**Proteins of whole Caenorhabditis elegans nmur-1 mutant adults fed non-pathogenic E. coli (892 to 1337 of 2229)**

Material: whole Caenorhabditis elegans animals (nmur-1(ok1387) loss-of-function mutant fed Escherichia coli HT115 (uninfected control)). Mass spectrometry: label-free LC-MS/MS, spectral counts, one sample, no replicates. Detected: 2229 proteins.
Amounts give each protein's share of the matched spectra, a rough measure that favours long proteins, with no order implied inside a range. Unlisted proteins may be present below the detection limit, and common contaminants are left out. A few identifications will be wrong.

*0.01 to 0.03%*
aagr-4 (Gal_mutarotas_2 domain-containing protein); aak-2 (5'-AMP-activated protein kinase catalytic subunit alpha-2); AC3.5 (Aminopeptidase-like protein AC3.5); acbp-3 (Acyl-CoA-binding protein homolog 3); acdh-11 (Acyl-CoA dehydrogenase family member 11); acox-1.1 (Acyl-coenzyme A oxidase acox-1.1); acs-13 (AMP-binding domain-containing protein); acs-2 (Fatty Acid CoA Synthetase family); acs-4 (Fatty Acid CoA Synthetase family); agl-1 (4-alpha-glucanotransferase); alp-1 (ALP/Enigma encoding); aly-3 (FoP_duplication domain-containing protein); apa-2 (AP-2 complex subunit alpha); apy-1 (Apyrase apy-1); arf-3 (ADP-Ribosylation Factor related); argn-1 (ARGiNase Homolog); arp-1 (Actin-Related Proteins); arx-2 (Actin-related protein 2); arx-3 (Actin-related protein 2/3 complex subunit); arx-4 (Probable actin-related protein 2/3 complex subunit 2); asg-2 (Probable ATP synthase subunit g 2, mitochondrial); asna-1 (ATPase asna-1); asns-2 (Asparagine synthetase [glutamine-hydrolyzing]).
atln-1 (GB1/RHD3-type G domain-containing protein); atp-4 (ATP synthase-coupling factor 6, mitochondrial); atx-2 (LsmAD domain-containing protein); bag-1 (BAG family molecular chaperone regulator 1); bbln-1 (Bublin coiled-coil protein); ben-1 (Tubulin beta chain); bre-1 (GDP-mannose 4,6 dehydratase 1); C01B10.11 (DUF7596 domain-containing protein); C01B10.8 (Methyltranfer_dom domain-containing protein); C02F5.3 (Uncharacterized GTP-binding protein C02F5.3); C07A12.7 (GAT domain-containing protein); C08F11.12 (UPF0375 protein C08F11.12); C10C5.3 (N-acyl-L-amino-acid amidohydrolase); C14C10.5 (Proteasome activator complex subunit 4); C14F11.6 (dTDP-4-dehydrorhamnose 3,5-epimerase); C15H9.9 (Protein sleepless); C16A3.5 (Complex I-B22); C17F4.7 (MD-2-related lipid-recognition domain-containing protein); C24G6.8 (Probable peptidyl-tRNA hydrolase 2); C27H6.8 (MYG1 protein C27H6.8); C29F5.1 (START domain-containing protein); C29F7.2 (CHK domain-containing protein); C29G2.6 (Uncharacterized protein C29G2.6).
C32E8.9 (Ethylmalonyl-CoA decarboxylase); C36C5.5 (DUF19 domain-containing protein); C39D10.8 (DUF4440 domain-containing protein); C39E9.8 (DUF19 domain-containing protein); C49F5.7 (Acyl carrier protein); cdap-2 (CD2AP homolog); cdc-37 (Hsp90 chaperone protein kinase-targeting subunit); cdd-1 (Cytidine deaminase); cdk-1 (Cyclin-dependent kinase 1); cee-1 (Conserved Edge Expressed protein); CELE_D1086.11 (DUF19 domain-containing protein); CELE_D1086.6 (DUF19 domain-containing protein); CELE_D2045.2 (Proteasome component Ecm29 N-terminal domain-containing protein); CELE_E01A2.1 (GCS light chain); CELE_F07A11.5 (Ribokinase); CELE_F17A9.5 (Oxidored_FMN domain-containing protein); CELE_F17C8.9 (Aspartate dehydrogenase domain-containing protein); CELE_F20D1.3 (Protein Skeletor); CELE_F32D8.12 (FAD-binding PCMH-type domain-containing protein); CELE_F35G12.12 (26S proteasome non-ATPase regulatory subunit 5); CELE_F36A2.3 (Malate dehydrogenase); CELE_F36A2.7 (Cytochrome c oxidase subunit 4); CELE_F40F8.1 (UMP-CMP kinase).
CELE_F40F8.5 (Expressed conserved protein); CELE_F41G3.6 (DUF2013 domain-containing protein); CELE_F44E5.1 (ATP synthase subunit e, mitochondrial); CELE_F46H5.7 (AMPK1_CBM domain-containing protein); CELE_F52B5.2 (Protein kinase domain-containing protein); CELE_F53F1.3 (Aldo_ket_red domain-containing protein); CELE_F53F4.13 (Minor capsid protein); CELE_F54C9.3 (Ovule protein); CELE_F54D5.3 (NIM-2 protein); CELE_F55B11.3 (DUF19 domain-containing protein); CELE_F56A8.3 (Disease resistance R13L4/SHOC-2-like LRR domain-containing protein); CELE_F56C9.10 (BCAS3 WD40 domain-containing protein); CELE_F58B4.5 (CHK domain-containing protein); CELE_F59B1.2 (Secreted protein); CELE_F59C6.5 (NADH dehydrogenase [ubiquinone] 1 beta subcomplex subunit 10); CELE_H01G02.1 (Apple domain-containing protein); CELE_H06H21.8 (CHK domain-containing protein); CELE_JC8.2 (WD_REPEATS_REGION domain-containing protein); CELE_K07C5.2 (Aldo_ket_red domain-containing protein); CELE_K11D12.7 (BPTI/Kunitz inhibitor domain-containing protein); CELE_M02H5.8 (30S ribosomal protein S15); CELE_M142.5 (AD domain-containing protein); CELE_R04F11.2 (ATP synthase subunit e, mitochondrial).
CELE_R06C1.4 (RRM domain-containing protein); CELE_R09H10.5 (EGF-like domain-containing protein); CELE_R10H10.3 (CUB domain-containing protein); CELE_R193.2 (VWFA domain-containing protein); CELE_T02D1.8 (DUF4440 domain-containing protein); CELE_T12D8.10 (BolA family protein); CELE_T21D12.12 (BPTI/Kunitz inhibitor domain-containing protein); CELE_T25B9.1 (Aminotran_1_2 domain-containing protein); CELE_T28A11.2 (DUF19 domain-containing protein); CELE_T28D6.6 (OBG-type G domain-containing protein); CELE_T28F4.5 (Mammalian cell Death Associated Protein related); CELE_W05H9.1 (Lysosome-Related Organelle protein); CELE_Y116A8C.27 (ATP synthase mitochondrial F1 complex assembly factor 2); CELE_Y17G7B.3 (Lactamase_B domain-containing protein); CELE_Y18H1A.4 (Histidine phosphatase family protein); CELE_Y25C1A.13 (Delta(3,5)-Delta(2,4)-dienoyl-CoA isomerase, mitochondrial); CELE_Y32F6A.5 (Retinoid-inducible serine carboxypeptidase); CELE_Y37D8A.19 (Secreted protein); CELE_Y38E10A.22 (Armadillo-type protein); CELE_Y38F2AR.12 (Hydantoinase_B domain-containing protein); CELE_Y44A6D.2 (Antitoxin); CELE_Y46E12BL.2 (NUC173 domain-containing protein); CELE_Y47G6A.15 (DUF148 domain-containing protein).
CELE_Y47G6A.21 (DeHydrogenases, Short chain); CELE_Y49G5A.1 (BPTI/Kunitz inhibitor domain-containing protein); CELE_Y53G8AR.6 (SAP domain-containing protein); CELE_Y54F10AM.5 (NADH dehydrogenase [ubiquinone] 1 alpha subcomplex subunit 8); CELE_Y54G11A.2 (Coiled-coil domain-containing protein 25); CELE_Y54G11A.7 (Tetratricopeptide repeat protein 38); CELE_Y54H5A.2 (Protein HGH1 homolog); CELE_Y55F3BR.6 (SHSP domain-containing protein); CELE_Y56A3A.19 (Acyl carrier protein); CELE_Y59E9AL.2 (Nematode Specific Peptide family); CELE_Y62H9A.3 (Candidate secreted effector protein); CELE_Y62H9A.5 (Conserved secreted protein); CELE_Y66D12A.9 (Proteasome activator complex subunit 3); CELE_Y69H2.3 (Follistatin-like domain-containing protein); CELE_Y71G12B.10 (Hydroxymethylglutaryl-CoA lyase); CELE_Y71G12B.6 (NAD(P)-bd_dom domain-containing protein); CELE_Y71H2B.4 (Lipoprotein); CELE_Y94H6A.10 (Ulp1 protease family, C-terminal catalytic domain containing protein); CELE_ZK1055.7 (Protein F37C4.5); CELE_ZK1098.11 (N-acetyltransferase domain-containing protein 1); CELE_ZK228.3 (Acetyltransf_18 domain-containing protein); CELE_ZK6.11 (CUB_2 domain-containing protein); CELE_ZK822.2 (DUF148 domain-containing protein).
CELE_ZK856.7 (Secreted protein); CELE_ZK909.3 (HD domain-containing protein); cey-1 (CSD_1 domain-containing protein); chch-3 (MICOS complex subunit MIC19); cht-1 (Probable endochitinase); ckb-2 (Choline kinase B2); ckc-1 (Choline Kinase C); clec-1 (C-type lectin domain-containing protein); clec-150 (C-type lectin domain-containing protein); clec-45 (C-type lectin domain-containing protein); clec-87 (C-type lectin domain-containing protein 87); clec-88 (C-type lectin domain-containing protein 88); clec-91 (C-type lectin domain-containing protein 91); clic-1 (Clathrin light chain); clik-3 (CaLponIn-liKe proteins); copz-1 (Probable coatomer subunit zeta); cox-5A (Cytochrome c oxidase subunit 5A, mitochondrial); cpt-2 (Calponin-homology (CH) domain-containing protein); cra-1 (N-terminal acetyltransferase B complex subunit NAA25 homolog); csn-2 (COP9 signalosome complex subunit 2); csn-4 (COP9 signalosome complex subunit 4); csq-1 (Calsequestrin); ctg-1 (Protein ctg-1).
ctsa-1.2 (Serine carboxypeptidase ctsa-1.2); ctsa-2 (Carboxypeptidase); cyn-12 (Peptidyl-prolyl cis-trans isomerase); cyp-13A7 (Putative cytochrome P450 CYP13A7); cysl-3 (Cysteine synthase 3); CYTB (Cytochrome b); czw-1 (Centromere/kinetochore protein zw10 homolog); dbn-1 (DreBriN 1/DreBriN-like (Where Drebrin is from Developmentally REgulated BRaIN protein) family homolog); ddo-2 (D-aspartate oxidase 2); ddo-3 (D-aspartate oxidase 3); ddp-1 (Mitochondrial import inner membrane translocase subunit Tim8); ddx-15 (Pre-mRNA-splicing factor ATP-dependent RNA helicase ddx-15); ddx-17 (RNA helicase); ddx-19 (RNA helicase); deps-1 (P-granule-associated protein deps-1); dhs-11 (DeHydrogenases, Short chain); dis-3 (Probable exosome complex exonuclease RRP44); djr-1.1 (Glutathione-independent glyoxalase DJR-1.1); dli-1 (Dynein light intermediate chain); dnj-11 (DnaJ homolog subfamily C member 2); dpf-3 (Dipeptidyl Peptidase Four (IV) family); dpy-18 (Prolyl 4-hydroxylase subunit alpha-1); dpy-30 (Dosage compensation protein dpy-30).
dyci-1 (WD_REPEATS_REGION domain-containing protein); dyn-1 (Dynamin GTPase); ebp-1 (Microtubule End Binding Protein); ebp-2 (Microtubule End Binding Protein); ech-5 (Enoyl-CoA Hydratase); eif-2beta (Eukaryotic translation initiation factor 2 subunit 2); eif-3.F (Eukaryotic translation initiation factor 3 subunit F); eif-3.G (Eukaryotic translation initiation factor 3 subunit G); eif-3.H (Eukaryotic translation initiation factor 3 subunit H); eif-3.K (Eukaryotic translation initiation factor 3 subunit K); elc-1 (Elongin-C); F07F6.4 (Uncharacterized protein F07F6.4); F10G2.1 (UPF0376 protein F10G2.1); F15G9.1 (Uncharacterized protein F15G9.1); F27D4.4 (Zinc finger CCCH domain-containing protein 15 homolog); F37F2.2 (Probable signal recognition particle 19 kDa protein); F49C12.11 (Translation machinery-associated protein 7 homolog); F58H1.3 (Enolase-phosphatase E1); F59G1.3 (Vacuolar protein sorting-associated protein 35); famh-136 (FAM161 homolog famh-136); far-6 (Fatty Acid/Retinol binding protein); fars-1 (Phenylalanine--tRNA ligase); fars-2 (Phenylalanyl-tRNA synthetase).
fat-6 (Delta(9)-fatty-acid desaturase fat-6); fipr-21 (FIP (Fungus-Induced Protein) Related); fkb-5 (Peptidylprolyl isomerase); fnta-1 (FarNesylTransferase, Alpha subunit); frm-1 (Moesin/ezrin/radixin homolog 1); fubl-2 (K Homology domain-containing protein); gcs-1 (Glutamate--cysteine ligase); gcsh-1 (Glycine cleavage system H protein); gcsh-2 (Glycine cleavage system H protein); gfat-2 (Glutamine--fructose-6-phosphate transaminase (isomerizing)); glb-1 (Globin-like protein); gln-1 (Gln-synt_C domain-containing protein); gln-5 (Glutamine synthetase); gln-6 (Glutamine synthetase); gpb-1 (Guanine nucleotide-binding protein subunit beta-1); gpx-2 (Glutathione peroxidase); gpx-5 (Glutathione peroxidase); grd-5 (Ground-like domain-containing protein); gsk-3 (Glycogen synthase kinase-3); gsp-1 (Serine/threonine-protein phosphatase PP1-alpha); gst-10 (Glutathione S-transferase P 10); gst-28 (Glutathione S-Transferase); guk-1 (Guanylate kinase).
gut-2 (U6 snRNA-associated Sm-like protein LSm2); hadb-1 (Probable 3-ketoacyl-CoA thiolase); hcp-1 (HoloCentric chromosome binding Protein); heh-1 (Putative protein heh-1); hint-1 (Histidine triad nucleotide-binding protein 1); hipr-1 (Huntington interacting protein related 1); hmg-1.1 (HMG box domain-containing protein); hmg-12 (High mobility group protein hmg-12); hpo-19 (NADH-cytochrome b5 reductase); hpo-29 (N-alpha-acetyltransferase 16, NatA auxiliary subunit); hsp-25 (SHSP domain-containing protein); hsp-43 (SHSP domain-containing protein); hsp-75 (HATPase_c domain-containing protein); ifa-1 (Intermediate filament protein ifa-1); ifa-4 (Intermediate filament protein ifa-4); ife-1 (eIF-4F 25 kDa subunit); ife-2 (Eukaryotic translation initiation factor 4E-2); ifet-1 (Translational repressor ifet-1); immt-1 (MICOS complex subunit MIC60-1); imph-1 (IMP Homolog); ivns-1 (BTB domain-containing protein); K02D10.1 (Putative NipSnap protein K02D10.1); kdp-1 (KASH (Klarsicht/ANC-1/Syne Homology) Domain Protein).
kin-19 (Casein kinase I isoform alpha); klc-2 (Kinesin light chain); klp-17 (Kinesin like protein); lam-1 (LAMinin related. See also lmb); lbp-1 (Fatty acid-binding protein homolog 1); lcmt-1 (Leucine carboxyl methyltransferase 1); lec-10 (Galectin); lec-8 (Probable galaptin lec-8); let-418 (Protein let-418); let-767 (Very-long-chain 3-oxooacyl-coA reductase let-767); lipl-5 (Lipase lipl-5); lis-1 (Lissencephaly-1 homolog); lonp-1 (Lon protease homolog, mitochondrial); lsm-3 (U6 snRNA-associated Sm-like protein LSm3); lsm-8 (U6 snRNA-associated Sm-like protein LSm8); ltah-1.2 (Leuk-A4-hydro_C domain-containing protein); lys-2 (Lysozyme-like protein 2); lys-7 (Lysozyme-like protein 7); mca-3 (Calcium-transporting ATPase); mcm-4 (DNA replication licensing factor mcm-4); mcm-6 (DNA replication licensing factor mcm-6); mek-1 (Dual specificity mitogen-activated protein kinase kinase mek-1); mog-2 (Probable U2 small nuclear ribonucleoprotein A').
mppa-1 (Mitochondrial-processing peptidase subunit alpha); msd-2 (MSP domain-containing protein); msp-77 (Major sperm protein 77/79); mtch-1 (MiTochondrial Carrier Homolog); mtr-4 (mRNA transport homolog 4); myo-5 (MYOsin heavy chain structural genes); nasp-1 (Protein NASP homolog 1); ncbp-1 (Nuclear cap-binding protein subunit 1); nck-1 (NCK (Non-Catalytic region of tyrosine Kinase) adaptor protein family); ncs-2 (Neuronal calcium sensor 2); nduf-5 (Complex I-15 kDa); nduv-2 (Probable NADH dehydrogenase [ubiquinone] flavoprotein 2, mitochondrial); nep-17 (NEPrilysin metallopeptidase family); nfs-1 (Cysteine desulfurase, mitochondrial); nid-1 (NIDogen (Basement membrane protein)); nkb-3 (Probable sodium/potassium-transporting ATPase subunit beta-3); nlt-1 (Non-specific lipid-transfer protein-like 1); nog-1 (Nucleolar GTP-binding protein 1); nola-3 (Putative H/ACA ribonucleoprotein complex subunit 3); nova-1 (KH domain-containing protein); npp-20 (Protein SEC13 homolog); nra-2 (Nicalin); nra-4 (Nicotinic receptor-associated protein 4).
nst-1 (Guanine nucleotide-binding protein-like 3 homolog); nsun-1 (26S rRNA (cytosine-C(5))-methyltransferase nsun-1); nuc-1 (Deoxyribonuclease-2); nuo-2 (NADH dehydrogenase [ubiquinone] iron-sulfur protein 3, mitochondrial); nxf-1 (Nuclear RNA export factor 1); ostb-1 (Dolichyl-diphosphooligosaccharide--protein glycosyltransferase 48 kDa subunit); otub-1 (Ubiquitin thioesterase otubain-like); paic-1 (Probable multifunctional protein ADE2); pat-10 (Paralysed Arrest at Two-fold); pdhk-2 (Probable [pyruvate dehydrogenase (acetyl-transferring)] kinase, mitochondrial); pfd-1 (Probable prefoldin subunit 1); pfd-2 (Prefoldin subunit 2); pfd-4 (Probable prefoldin subunit 4); pfd-6 (Probable prefoldin subunit 6); phb-2 (Mitochondrial prohibitin complex protein 2); pho-14 (Intestinal acid PHOsphatase); pid-3 (Protein pid-3); plin-1 (Perilipin-1 homolog); pnp-1 (Purine nucleoside phosphorylase); pph-5 (Serine/threonine-protein phosphatase 5); ppm-1.G (Protein phosphatase ppm-1.G); pptr-1 (Serine/threonine-protein phosphatase 2A regulatory subunit pptr-1); ppw-1 (Piwi-like protein).
ppw-2 (Piwi-like protein); pqn-52 (Prion-like-(Q/N-rich)-domain-bearing protein); prdx-6 (Thioredoxin domain-containing protein); prp-8 (Pre-mRNA-splicing factor 8 homolog); prx-19 (Putative peroxisomal biogenesis factor 19); pud-4 (PUD1_2 domain-containing protein); puf-12 (Pumilio domain-containing protein 12); pycr-1 (Pyrroline-5-carboxylate reductase); Q9Y052 (Thymidylate synthase); R151.8A (R151.8A protein); R53.4 (Putative ATP synthase subunit f, mitochondrial); rab-11.1 (Ras-related protein rab-11.1); rab-6.1 (Rab-6.1); ran-2 (Ran GTPase-activating protein 2); rbm-3.1 (RRM domain-containing protein); rde-12 (DEAD-box ATP-dependent RNA helicase rde-12); ril-1 (RNAi-Induced Longevity); rnr-1 (Ribonucleoside-diphosphate reductase large subunit); rnr-2 (Ribonucleoside-diphosphate reductase small chain); rop-1 (RNA-binding protein RO60); rpa-2 (RPA_C domain-containing protein); rpb-5 (DNA-directed RNA polymerases I, II, and III subunit RPABC1); rpl-14 (60S ribosomal protein L14).
rpl-23A.1 (Large ribosomal subunit protein uL23A); rpl-28 (Large ribosomal subunit protein eL28); rpl-32 (60S ribosomal protein L32); rpl-34 (60S ribosomal protein L34); rpl-36A (Large ribosomal subunit protein eL42); rpl-38 (Large ribosomal subunit protein eL38); rpn-10 (26S proteasome non-ATPase regulatory subunit 4); rps-27 (Small ribosomal subunit protein eS27); ruvb-1 (RuvB-like 1); ruvb-2 (RuvB-like 2); sahd-1 (Deoxynucleoside triphosphate triphosphohydrolase sahd-1); sart-3 (Spliceosome associated factor 3, U4/U6 recycling protein); sdha-2 (Succinate dehydrogenase [ubiquinone] flavoprotein subunit, mitochondrial); sec-61.a (Plug_translocon domain-containing protein); set-27 (SET domain-containing protein); sftb-1 (SF3b1 domain-containing protein); skr-1 (Skp1-related protein); skr-3 (Skp1-related protein); snr-4 (Probable small nuclear ribonucleoprotein Sm D2); snr-6 (Probable small nuclear ribonucleoprotein E); snr-7 (Probable small nuclear ribonucleoprotein G); snu-13 (Small nuclear ribonucleoprotein associated homolog 13); snx-6 (PX domain-containing protein).
spds-1 (PABS domain-containing protein); spp-10 (SaPosin-like Protein family); spr-2 (Suppressor of presenilin-2); spt-16 (FACT complex subunit spt-16); srp-2 (SERPIN domain-containing protein); srp-6 (SERPIN domain-containing protein); srpa-68 (Signal recognition particle subunit SRP68); srpa-72 (Signal recognition particle subunit SRP72); srrt-1 (Serrate RNA effector molecule homolog); ssp-35 (MSP domain-containing protein); ssp-9 (Sperm-specific class P protein 9/11); sup-46 (SUPpressor); sur-6 (Serine/threonine-protein phosphatase 2A regulatory subunit sur-6); swm-1 (Serine protease inhibitor swm-1); tag-18 (Uncharacterized protein); tax-6 (Serine/threonine-protein phosphatase 2B catalytic subunit); tbb-6 (Tubulin beta chain); tbca-1 (Tubulin-specific chaperone A); tcc-1 (Transmembrane and Coiled-Coil protein); tdo-2 (Tryptophan 2,3-dioxygenase); teg-4 (CPSF_A domain-containing protein); tiar-1 (Cytotoxic granule-associated RNA binding protein tiar-1); tni-4 (Troponin I 4).
toe-1 (HEAT repeat-containing protein 1 homolog); tofu-6 (Embryonic developmental protein tofu-6); tppp-1 (Tubulin polymerization-promoting protein homolog); trap-1 (Signal sequence receptor subunit alpha); trd-1 (Tetratricopeptide repeat-containing protein trd-1); ttr-17 (TransThyretin-Related family domain); ttr-2 (Transthyretin-like protein 2); ttr-31 (TransThyretin-Related family domain); ttr-35 (TransThyretin-Related family domain); ttr-45 (TransThyretin-Related family domain); ttr-46 (Transthyretin-like protein 46); ttr-50 (TransThyretin-Related family domain); tyr-4 (TYRosinase); uaf-1 (Splicing factor U2AF 65 kDa subunit); ubc-12 (NEDD8-conjugating enzyme ubc-12); ubc-20 (E2 ubiquitin-conjugating enzyme); ubc-7 (Probable ubiquitin-conjugating enzyme E2 7); ubc-9 (SUMO-conjugating enzyme UBC9); ubxn-1 (UBX domain-containing protein 1); ubxn-2 (UBX domain-containing protein 2); ubxn-6 (UBX domain-containing protein 6); ucr-2.1 (Ubiquinol-Cytochrome c oxidoReductase complex); uev-1 (Ubiquitin-conjugating enzyme E2 variant 1).
ufd-1 (Ubiquitin fusion degradation protein 1 homolog); ugt-62 (UDP-glucuronosyltransferase); unc-112 (Protein unc-112); unc-27 (Troponin I 2); unc-43 (Calcium/calmodulin-dependent protein kinase type II); unc-44 (AO13 ankyrin); unc-45 (TPR_REGION domain-containing protein); unc-57 (Endophilin-A homolog); unc-70 (Spectrin beta chain); unc-89 (Muscle M-line assembly protein unc-89); upp-1 (Uridine and thymidine phosphorylase); vbh-1 (RNA helicase); vha-16 (V-type proton ATPase subunit); vha-5 (V-type proton ATPase 116 kDa subunit a 2); vha-6 (V-type proton ATPase 116 kDa subunit a 3); vps-4 (Vesicle-fusing ATPase); vwa-8 (VWFA domain-containing protein); wago-4 (Argonaute protein wago-4); wdr-12 (Ribosome biogenesis protein WDR12 homolog); wdr-4 (tRNA (guanine-N(7)-)-methyltransferase non-catalytic subunit); xpo-1 (Importin N-terminal domain-containing protein); Y47D3A.21 (Density-regulated protein homolog); Y52B11A.8 (Phospholipase A2-like protein Y52B11A.8).
Y54F10AM.8 (Putative phospholipase B-like 3); zig-7 (Zwei Ig domain protein zig-7); ZK1098.4 (Translation initiation factor eIF2B subunit alpha); ZK550.6 (Probable phytanoyl-CoA dioxygenase); ZK673.2 (Probable adenylate kinase isoenzyme ZK673.2); zmp-4 (ZnMc domain-containing protein); ztf-7 (Zinc finger protein ztf-7); zyg-9 (Zygote defective protein 9); zyx-1 (Zyxin).